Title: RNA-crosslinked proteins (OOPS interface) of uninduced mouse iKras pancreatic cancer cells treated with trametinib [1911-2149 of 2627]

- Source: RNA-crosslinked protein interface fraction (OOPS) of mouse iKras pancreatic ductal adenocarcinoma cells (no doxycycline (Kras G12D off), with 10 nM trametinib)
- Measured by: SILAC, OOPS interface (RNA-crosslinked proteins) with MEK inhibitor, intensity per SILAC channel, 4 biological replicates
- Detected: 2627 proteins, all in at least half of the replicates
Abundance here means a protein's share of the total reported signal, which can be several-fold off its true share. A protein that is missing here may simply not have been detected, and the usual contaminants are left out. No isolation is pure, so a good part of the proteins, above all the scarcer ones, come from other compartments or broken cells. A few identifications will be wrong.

Sterol-4-alpha-carboxylate 3-dehydrogenase, decarboxylating (Nsdhl): 9.7 ppm, annotated in: endoplasmic reticulum and lipid droplet; SEC24 homolog B, COPII coat complex component (Sec24b): 9.7 ppm; 26S proteasome non-ATPase regulatory subunit 14 (Psmd14): 9.7 ppm; Epiplakin (Eppk1): 9.7 ppm, annotated in: cytoplasm and cytoskeleton; Tripartite motif-containing protein 3 (Trim3): 9.7 ppm, annotated in: cytoplasm and early endosome; Calcium uptake protein 2, mitochondrial (Micu2): 9.7 ppm, annotated in: mitochondrion; Pre-mRNA-splicing factor 38A (Prpf38a): 9.7 ppm, annotated in: nucleus; Pre-mRNA-splicing factor SPF27 (Bcas2): 9.7 ppm, annotated in: nucleus and nucleolus; Lysosomal alpha-glucosidase (Gaa): 9.7 ppm, annotated in: lysosome; Syntaxin-8 (Stx8): 9.6 ppm, annotated in: membrane.
Microtubule cross-linking factor 2 (Mtcl2): 9.6 ppm, annotated in: secreted and cytoplasm; PDZ and LIM domain protein 4 (Pdlim4): 9.6 ppm, annotated in: cytoplasm and cytoskeleton; Transcription termination factor 2 (Ttf2): 9.5 ppm, annotated in: cytoplasm and nucleus; Mitochondrial-processing peptidase subunit beta (Pmpcb): 9.5 ppm, annotated in: mitochondrion; U5 small nuclear ribonucleoprotein 40 kDa protein (Snrnp40): 9.5 ppm, annotated in: nucleus; Ras-responsive element-binding protein 1 (Rreb1): 9.5 ppm, annotated in: nucleus; Nucleolar complex protein 3 homolog (Noc3l): 9.4 ppm, annotated in: nucleus and nucleolus; Inositol hexakisphosphate and diphosphoinositol-pentakisphosphate kinase 2 (Ppip5k2): 9.4 ppm, annotated in: cytoplasm and cytosol; Ras-related protein Rab-8A (Rab8a): 9.4 ppm, annotated in: cell membrane and Golgi; Ornithine aminotransferase, mitochondrial (Oat): 9.4 ppm, annotated in: mitochondrion.
Poly(A) polymerase alpha (Papola): 9.4 ppm, annotated in: nucleus; cAMP-regulated phosphoprotein 19 (Arpp19): 9.4 ppm, annotated in: cytoplasm; FH1/FH2 domain-containing protein 1 (Fhod1): 9.4 ppm, annotated in: cytoplasm and cytosol; NADH dehydrogenase [ubiquinone] 1 alpha subcomplex subunit 8 (Ndufa8): 9.3 ppm, annotated in: mitochondrion; 3-mercaptopyruvate sulfurtransferase (Mpst): 9.3 ppm, annotated in: cytoplasm and mitochondrion; Xaa-Pro dipeptidase (Pepd): 9.3 ppm; Histone-lysine N-methyltransferase SETD2 (Setd2): 9.3 ppm, annotated in: nucleus and chromosome; Nucleolar protein 10 (Nol10): 9.2 ppm, annotated in: nucleus and nucleolus; 1-phosphatidylinositol 4,5-bisphosphate phosphodiesterase delta-3 (Plcd3): 9.2 ppm, annotated in: membrane and cytoplasm; Phosphatidylinositol 4-phosphate 3-kinase C2 domain-containing subunit alpha (Pik3c2a): 9.2 ppm, annotated in: cell membrane and cytoplasmic vesicle.
SUMO-activating enzyme subunit 1 (Sae1): 9.2 ppm, annotated in: nucleus; Polyglutamine-binding protein 1 (Pqbp1): 9.2 ppm, annotated in: nucleus and cytoplasmic granule; Zinc finger E-box-binding homeobox 1 (Zeb1): 9.2 ppm, annotated in: nucleus; COMM domain-containing protein 9 (Commd9): 9.2 ppm, annotated in: nucleus and cytoplasmic vesicle; AP-1 complex subunit beta-1 (Ap1b1): 9.2 ppm, annotated in: cytoplasmic vesicle and clathrin-coated vesicle membrane; Protein mago nashi homolog 2 (Magohb/Magoh): 9.1 ppm, annotated in: nucleus; Thioredoxin domain-containing protein 9 (Txndc9): 9.1 ppm, annotated in: cytoplasm and nucleus; Cathepsin Z (Ctsz): 9.1 ppm, annotated in: lysosome; U6 snRNA-associated Sm-like protein LSm4 (Lsm4): 9 ppm, annotated in: nucleus; CST complex subunit CTC1 (Ctc1): 9 ppm, annotated in: nucleus and chromosome.
Melanoma-associated antigen D1 (Maged1): 9 ppm, annotated in: nucleus and cytoplasm; Rab5 GDP/GTP exchange factor (Rabgef1): 9 ppm, annotated in: cytoplasm and early endosome; Septin-8 (Septin8): 9 ppm, annotated in: cytoplasm and cytoskeleton; RNA-binding protein 42 (Rbm42): 8.9 ppm, annotated in: nucleus and cytoplasm; Guanine nucleotide-binding protein G(i) subunit alpha-3 (Gnai3): 8.9 ppm, annotated in: cytoplasm and cell membrane; DnaJ homolog subfamily C member 7 (Dnajc7): 8.9 ppm, annotated in: cytoplasm and nucleus; Replication factor C subunit 1 (Rfc1): 8.9 ppm, annotated in: nucleus; Rho-related GTP-binding protein RhoG (Rhog): 8.8 ppm, annotated in: cell membrane; Large ribosomal subunit protein mL51 (Mrpl51): 8.8 ppm, annotated in: mitochondrion; DEP domain-containing protein 7 (Depdc7): 8.8 ppm.
N(G),N(G)-dimethylarginine dimethylaminohydrolase 1 (Ddah1): 8.8 ppm; 26S proteasome non-ATPase regulatory subunit 12 (Psmd12): 8.7 ppm; Phospholipid scramblase 1 (Plscr1): 8.7 ppm, annotated in: cell membrane and nucleus; Adenylosuccinate lyase (Adsl): 8.7 ppm; IQ domain-containing protein E (Iqce): 8.7 ppm, annotated in: cell projection and cilium membrane; 14-3-3 protein beta/alpha (Ywhab): 8.7 ppm, annotated in: cytoplasm and melanosome; Nuclear exosome regulator NRDE2 (Nrde2): 8.6 ppm, annotated in: nucleus and nucleolus; Probable helicase with zinc finger domain (Helz): 8.6 ppm, annotated in: nucleus; Myotubularin-related protein 5 (Sbf1): 8.6 ppm, annotated in: cytoplasm and perinuclear region; DNA replication licensing factor MCM4 (Mcm4): 8.6 ppm, annotated in: nucleus and chromosome.
Zinc finger and BTB domain-containing protein 7A (Zbtb7a): 8.6 ppm, annotated in: nucleus; CCN family member 1 (Ccn1): 8.6 ppm, annotated in: secreted; Cyclin-dependent kinase 9 (Cdk9): 8.6 ppm, annotated in: nucleus and cytoplasm; Trinucleotide repeat-containing gene 6A protein (Tnrc6a): 8.5 ppm, annotated in: cytoplasm and p-body; Phosphatidylinositol-binding clathrin assembly protein (Picalm): 8.5 ppm, annotated in: cell membrane and membrane; Arfaptin-1 (Arfip1): 8.5 ppm, annotated in: Golgi; N-terminal Xaa-Pro-Lys N-methyltransferase 1 (Ntmt1): 8.5 ppm, annotated in: nucleus; Dolichyl-diphosphooligosaccharide--protein glycosyltransferase subunit STT3B (Stt3b): 8.5 ppm, annotated in: endoplasmic reticulum; Syntaxin-binding protein 1 (Stxbp1): 8.5 ppm, annotated in: cytoplasm and cytosol; Ras-related protein Rab-18 (Rab18): 8.4 ppm, annotated in: endoplasmic reticulum and Golgi.
Large ribosomal subunit protein mL46 (Mrpl46): 8.4 ppm, annotated in: mitochondrion; WD repeat and FYVE domain-containing protein 1 (Wdfy1): 8.4 ppm, annotated in: early endosome; Putative protein-lysine deacylase ABHD14B (Abhd14b): 8.4 ppm, annotated in: cytoplasm and nucleus; DNA mismatch repair protein Msh2 (Msh2): 8.4 ppm, annotated in: nucleus and chromosome; Prefoldin subunit 2 (Pfdn2): 8.3 ppm, annotated in: nucleus and cytoplasm; Isoleucine--tRNA ligase, mitochondrial (Iars2): 8.3 ppm, annotated in: mitochondrion; Laminin subunit beta-3 (Lamb3): 8.3 ppm, annotated in: secreted and extracellular space; E3 ubiquitin-protein ligase HECTD1 (Hectd1): 8.2 ppm; Trinucleotide repeat-containing gene 6C protein (Tnrc6c): 8.2 ppm; Cleavage and polyadenylation specificity factor subunit 3 (Cpsf3): 8.2 ppm, annotated in: nucleus.
Peptidyl-prolyl cis-trans isomerase-like 1 (Ppil1): 8.2 ppm, annotated in: nucleus; Clathrin light chain B (Cltb): 8.1 ppm, annotated in: cytoplasmic vesicle membrane and membrane; RNA-binding protein FXR2 (Fxr2): 8.1 ppm, annotated in: cytoplasm and cytoplasmic ribonucleoprotein granule; Cytosolic purine 5'-nucleotidase (Nt5c2): 8.1 ppm, annotated in: cytoplasm and cytosol; Serine/threonine-protein phosphatase 4 regulatory subunit 1 (Ppp4r1): 8.1 ppm; Serine/threonine-protein kinase PAK 1 (Pak1): 8.1 ppm, annotated in: cytoplasm and cell junction; V-type proton ATPase subunit B, brain isoform (Atp6v1b2): 8.1 ppm, annotated in: apical cell membrane and melanosome; Guanine nucleotide-binding protein-like 1 (Gnl1): 8.1 ppm; Prefoldin subunit 4 (Pfdn4): 8.1 ppm; ESF1 homolog (Esf1): 8 ppm, annotated in: nucleus and nucleolus.
Translocation protein SEC63 homolog (Sec63): 8 ppm, annotated in: endoplasmic reticulum; NSFL1 cofactor p47 (Nsfl1c): 8 ppm, annotated in: nucleus and Golgi; Nucleolar complex protein 4 homolog (Noc4l): 8 ppm, annotated in: nucleus and nucleolus; Non-SMC condensin I complex, subunit G (Ncapg): 8 ppm; Dihydrofolate reductase (Dhfr): 8 ppm, annotated in: mitochondrion and cytoplasm; Ubiquitin-like domain-containing CTD phosphatase 1 (Ublcp1): 7.9 ppm, annotated in: nucleus; F-actin-uncapping protein LRRC16A (Carmil1): 7.9 ppm, annotated in: cytoplasm and cytoskeleton; Sorting nexin-18 (Snx18): 7.9 ppm, annotated in: endomembrane system and endosome membrane; Active regulator of SIRT1 (Rps19bp1): 7.9 ppm, annotated in: nucleus and nucleolus; Aldehyde dehydrogenase family 3 member A2 (Aldh3a2): 7.9 ppm, annotated in: membrane and microsome membrane.
Ras and Rab interactor 1 (Rin1): 7.9 ppm, annotated in: cytoplasm and membrane; Kinesin-like protein (Kif14): 7.9 ppm; Serine/threonine-protein kinase VRK2 (Vrk2): 7.8 ppm, annotated in: cytoplasm and endoplasmic reticulum; Titin (Ttn): 7.8 ppm, annotated in: cytoplasm and nucleus; Caspase-3 (Casp3): 7.8 ppm, annotated in: cytoplasm; NAD-dependent protein deacetylase sirtuin-2 (Sirt2): 7.8 ppm, annotated in: nucleus and cytoplasm; KH homology domain-containing protein 4 (Khdc4): 7.8 ppm, annotated in: nucleus and cytoplasm; Bromodomain PHD finger transcription factor (Bptf): 7.8 ppm; Casein kinase II subunit alpha' (Csnk2a2): 7.8 ppm, annotated in: nucleus and cytoplasm; PB1 domain-containing protein (Tfg): 7.8 ppm.
U1 small nuclear ribonucleoprotein A (Snrpa): 7.8 ppm, annotated in: nucleus; BOS complex subunit NOMO1 (Nomo1): 7.7 ppm, annotated in: endoplasmic reticulum; Trifunctional purine biosynthetic protein adenosine-3 (Gart): 7.7 ppm; Ankyrin repeat domain-containing protein 11 (Ankrd11): 7.7 ppm, annotated in: nucleus; Protein misato homolog 1 (Msto1): 7.7 ppm, annotated in: mitochondrion and cytoplasm; Cullin-3 (Cul3): 7.7 ppm, annotated in: nucleus and Golgi; tRNA (uracil-5-)-methyltransferase homolog A (Trmt2a): 7.6 ppm, annotated in: cytoplasm and cytosol; Rho GTPase-activating protein 22 (Arhgap22): 7.6 ppm, annotated in: cytoplasm and nucleus; ATPase GET3 (Get3): 7.6 ppm, annotated in: cytoplasm and endoplasmic reticulum; Very long-chain specific acyl-CoA dehydrogenase, mitochondrial (Acadvl): 7.6 ppm, annotated in: mitochondrion.
Immunoglobulin-binding protein 1 (Igbp1): 7.6 ppm, annotated in: cytoplasm; ER membrane protein complex subunit 1 (Emc1): 7.6 ppm, annotated in: endoplasmic reticulum; Ribosomal RNA-processing protein 7 homolog A (Rrp7a): 7.6 ppm, annotated in: nucleus and nucleolus; Histone H2AX (H2ax): 7.5 ppm, annotated in: nucleus and chromosome; Protein mono-ADP-ribosyltransferase PARP3 (Parp3): 7.5 ppm, annotated in: nucleus and chromosome; Signal transducer and activator of transcription 3 (Stat3): 7.5 ppm, annotated in: cytoplasm and nucleus; Tubulin beta-4A chain (Tubb4a): 7.5 ppm, annotated in: cytoplasm and cytoskeleton; Nipped-B-like protein (Nipbl): 7.4 ppm, annotated in: nucleus and chromosome; Protein Shroom3 (Shroom3): 7.4 ppm, annotated in: cell junction and adherens junction; Fatty acid desaturase 3 (Fads3): 7.4 ppm, annotated in: endoplasmic reticulum.
G patch domain-containing protein 4 (Gpatch4): 7.4 ppm; Sorting nexin-5 (Snx5): 7.4 ppm, annotated in: endosome and early endosome; Cyclin-dependent kinase 4 (Cdk4): 7.4 ppm, annotated in: cytoplasm and nucleus; Glycogen synthase kinase-3 beta (Gsk3b): 7.4 ppm, annotated in: cytoplasm and nucleus; Elongin-C (Eloc): 7.3 ppm, annotated in: nucleus; Proteasome adapter and scaffold protein ECM29 (Ecpas): 7.3 ppm, annotated in: endoplasmic reticulum and endosome; Dynein light chain Tctex-type 1 (Dynlt1): 7.3 ppm, annotated in: Golgi and cytoplasm; Solute carrier family 4 (anion exchanger), member 1, adaptor protein (Slc4a1ap): 7.3 ppm; Serine/threonine-protein kinase OSR1 (Oxsr1): 7.2 ppm, annotated in: cytoplasm; Small ribosomal subunit protein mS34 (Mrps34): 7.2 ppm, annotated in: mitochondrion.
Coiled-coil domain-containing protein 85C (Ccdc85c): 7.2 ppm, annotated in: cell junction and tight junction; Coiled-coil domain-containing protein 22 (Ccdc22): 7.2 ppm, annotated in: endosome and cytoplasm; Splicing factor, arginine/serine-rich 19 (Scaf1): 7.2 ppm, annotated in: nucleus; Band 4.1-like protein 5 (Epb41l5/Epb41l4b): 7.2 ppm, annotated in: cytoplasm and cell junction; FAST kinase domain-containing protein 4 (Tbrg4): 7.1 ppm, annotated in: mitochondrion; Small ubiquitin-related modifier 1 (Sumo1): 7.1 ppm, annotated in: nucleus and cytoplasm; Argininosuccinate lyase (Asl): 7.1 ppm; Casein kinase II subunit beta (Csnk2b): 7.1 ppm, annotated in: nucleus; NADH dehydrogenase [ubiquinone] 1 beta subcomplex subunit 10 (Ndufb10): 7 ppm, annotated in: mitochondrion; Eukaryotic translation initiation factor 3 subunit M (Eif3m): 7 ppm, annotated in: cytoplasm.
Beta-galactosidase (Glb1/Glb1l): 7 ppm, annotated in: lysosome; NEDD8-conjugating enzyme Ubc12 (Ube2m): 7 ppm; Inositol-3-phosphate synthase 1 (Isyna1): 7 ppm, annotated in: cytoplasm; Pancreas/duodenum homeobox protein 1 (Pdx1): 6.9 ppm, annotated in: nucleus and cytoplasm; Ribosomal biogenesis protein LAS1L (Las1l): 6.9 ppm, annotated in: nucleus and nucleolus; Protein canopy homolog 4 (Cnpy4): 6.9 ppm, annotated in: secreted; CDK5 regulatory subunit-associated protein 2 (Cdk5rap2): 6.9 ppm, annotated in: cytoplasm and cytoskeleton; Sulfate transporter (Slc26a2): 6.9 ppm, annotated in: cell membrane and apical cell membrane; Integrin beta-3 (Itgb3): 6.8 ppm, annotated in: cell membrane and cell projection; Extended synaptotagmin-1 (Esyt1): 6.8 ppm, annotated in: endoplasmic reticulum and cell membrane.
Glutamine amidotransferase-like class 1 domain-containing protein 3, mitochondrial (Gatd3): 6.8 ppm, annotated in: mitochondrion; Adenylate kinase 2, mitochondrial (Ak2): 6.8 ppm, annotated in: mitochondrion; Splicing factor 3A subunit 2 (Sf3a2): 6.8 ppm, annotated in: nucleus; Eukaryotic initiation factor 4A-III (Eif4a3): 6.8 ppm, annotated in: nucleus and cytoplasm; Protocadherin 7 (Pcdh7): 6.8 ppm; tRNA (32-2'-O)-methyltransferase regulator THADA (Thada): 6.8 ppm; Cytochrome b5 (Cyb5a): 6.7 ppm, annotated in: endoplasmic reticulum and microsome membrane; Integrin-linked kinase-associated serine/threonine phosphatase 2C (Ilkap): 6.7 ppm, annotated in: cytoplasm; Latent-transforming growth factor beta-binding protein 1 (Ltbp1): 6.6 ppm, annotated in: secreted and extracellular space; FYVE, RhoGEF and PH domain-containing protein 3 (Fgd3): 6.6 ppm, annotated in: cytoplasm and cytoskeleton.
Telomere-associated protein RIF1 (Rif1): 6.6 ppm, annotated in: nucleus and chromosome; Bifunctional 3'-phosphoadenosine 5'-phosphosulfate synthase 1 (Papss1): 6.6 ppm; Heterochromatin protein 1-binding protein 3 (Hp1bp3): 6.6 ppm, annotated in: nucleus and chromosome; Beta-parvin (Parvb): 6.6 ppm, annotated in: cell junction and focal adhesion; Beta-hexosaminidase subunit beta (Hexb): 6.6 ppm, annotated in: lysosome and cytoplasmic vesicle; tRNA (34-2'-O)-methyltransferase regulator WDR6 (Wdr6): 6.6 ppm, annotated in: cytoplasm; G patch domain-containing protein 8 (Gpatch8): 6.5 ppm; Band 4.1-like protein 1 (Epb41l1): 6.5 ppm, annotated in: cytoplasm and cytoskeleton; Neuroblastoma amplified sequence (Nbas): 6.5 ppm; Tensin-3 (Tns3): 6.5 ppm, annotated in: cell junction and focal adhesion.
Endoplasmic reticulum-Golgi intermediate compartment protein 1 (Ergic1): 6.5 ppm, annotated in: endoplasmic reticulum and Golgi; Serine/threonine-protein phosphatase 6 regulatory subunit 3 (Ppp6r3): 6.4 ppm, annotated in: cytoplasm and nucleus; Transportin-2 (Tnpo2): 6.4 ppm, annotated in: cytoplasm and nucleus; Putative hydrolase DDAH2 (Ddah2): 6.4 ppm, annotated in: cytoplasm and mitochondrion; Galactocerebrosidase (Galc): 6.4 ppm, annotated in: lysosome; General transcription factor II-I (Gtf2i): 6.3 ppm, annotated in: cytoplasm and nucleus; Trafficking protein particle complex 8 (Trappc8): 6.3 ppm; Enolase-phosphatase E1 (Enoph1): 6.3 ppm, annotated in: cytoplasm and nucleus; Ribosome maturation protein SBDS (Sbds): 6.2 ppm, annotated in: cytoplasm and nucleus; Transcription and mRNA export factor ENY2 (Eny2): 6.2 ppm, annotated in: nucleus and nucleoplasm.
RING finger protein unkempt homolog (Unk): 6.2 ppm, annotated in: cytoplasm; ATP synthase F(1) complex subunit gamma, mitochondrial (Atp5f1c): 6.2 ppm, annotated in: mitochondrion; Translation initiation factor eIF2 assembly protein (Cdc123): 6.1 ppm, annotated in: cytoplasm; ADP-sugar pyrophosphatase (Nudt5): 6.1 ppm, annotated in: nucleus; Brain acid soluble protein 1 (Basp1): 6.1 ppm, annotated in: cell membrane and cell projection; LIM domain-containing protein ajuba (Ajuba): 6.1 ppm, annotated in: cytoplasm and cytoskeleton; Lipoamide acyltransferase component of branched-chain alpha-keto acid dehydrogenase complex, mitochondrial (Dbt): 6.1 ppm, annotated in: mitochondrion; Transmembrane protein 126A (Tmem126a): 6.1 ppm, annotated in: mitochondrion; Integrator complex subunit 3 (Ints3): 6 ppm, annotated in: nucleus and cytoplasm; Protein TASOR 2 (Tasor2): 6 ppm.
Structural maintenance of chromosomes protein 4 (Smc4): 6 ppm, annotated in: nucleus and cytoplasm; Sphingomyelin phosphodiesterase 3 (Smpd3): 6 ppm, annotated in: Golgi and cell membrane; Protein polybromo-1 (Pbrm1): 6 ppm; Lysosomal acid glucosylceramidase (Gba1): 6 ppm, annotated in: lysosome; Transforming acidic coiled-coil-containing protein 2 (Tacc2): 6 ppm, annotated in: cytoplasm and nucleus; Aurora kinase A (Aurka): 6 ppm, annotated in: cytoplasm and cytoskeleton; Rab-3A-interacting protein (Rab3ip): 6 ppm, annotated in: cytoplasm and nucleus; Serine/threonine-protein phosphatase 4 regulatory subunit 3A (Ppp4r3a): 6 ppm, annotated in: cytoplasm and cytoskeleton; V-type proton ATPase subunit d 1 (Atp6v0d1): 6 ppm, annotated in: membrane and lysosome; AP-2 complex subunit mu (Ap2m1): 6 ppm, annotated in: cell membrane and membrane.
E3 ubiquitin-protein ligase UBR4 (Ubr4): 5.9 ppm, annotated in: cytoplasm and cytoskeleton; TOM1-like protein 2 (Tom1l2): 5.9 ppm; BAG family molecular chaperone regulator 3 (Bag3): 5.9 ppm, annotated in: nucleus and cytoplasm; Target of Myb1 membrane trafficking protein (Tom1): 5.8 ppm, annotated in: cytoplasm and endosome membrane; Serine protease HTRA1 (Htra1): 5.8 ppm, annotated in: cell membrane and secreted; Mitochondrial adenyl nucleotide antiporter SLC25A24 (Slc25a24): 5.8 ppm, annotated in: mitochondrion; Protein FAM234A (Fam234a): 5.8 ppm, annotated in: membrane; Protein LTV1 homolog (Ltv1): 5.8 ppm; General transcription factor 3C polypeptide 1 (Gtf3c1): 5.8 ppm, annotated in: nucleus; Fatty acyl-CoA reductase 1 (Far1): 5.7 ppm, annotated in: peroxisome.
Condensin complex subunit 1 (Ncapd2): 5.7 ppm, annotated in: nucleus and cytoplasm; Ubiquitin carboxyl-terminal hydrolase isozyme L1 (Uchl1): 5.7 ppm, annotated in: cytoplasm and endoplasmic reticulum; Outer dense fiber protein 2 (Odf2): 5.7 ppm, annotated in: cytoplasm and cytoskeleton; Mitochondrial carrier homolog 2 (Mtch2): 5.7 ppm, annotated in: mitochondrion; Exocyst complex component 1 (Exoc1): 5.7 ppm, annotated in: midbody and midbody ring; ATP-dependent RNA helicase DDX51 (Ddx51): 5.7 ppm, annotated in: nucleus and nucleolus; Phosphatidylinositol-3-phosphatase SAC1 (Sacm1l): 5.6 ppm, annotated in: endoplasmic reticulum and Golgi; Protein FAM107B (Fam107b): 5.6 ppm; 3'-5' RNA helicase YTHDC2 (Ythdc2): 5.6 ppm, annotated in: cytoplasm and perinuclear region; Golgi resident protein GCP60 (Acbd3): 5.6 ppm, annotated in: Golgi and mitochondrion.
Methionine--tRNA ligase, cytoplasmic (Mars1): 5.6 ppm, annotated in: cytoplasm and cytosol; Cadherin-17 (Cdh17): 5.5 ppm, annotated in: cell membrane; Leukotriene A-4 hydrolase (Lta4h): 5.5 ppm, annotated in: cytoplasm; S-phase kinase-associated protein 1 (Skp1): 5.5 ppm; Copine-1 (Cpne1): 5.5 ppm, annotated in: nucleus and cytoplasm; Protein O-mannosyl-transferase TMTC3 (Tmtc3): 5.5 ppm, annotated in: membrane and endoplasmic reticulum; Histone demethylase UTY (Uty/Kdm6a): 5.5 ppm, annotated in: nucleus; Gem-associated protein 5 (Gemin5): 5.5 ppm, annotated in: nucleus and nucleoplasm; Golgi membrane protein 1 (Golm1): 5.5 ppm, annotated in: Golgi.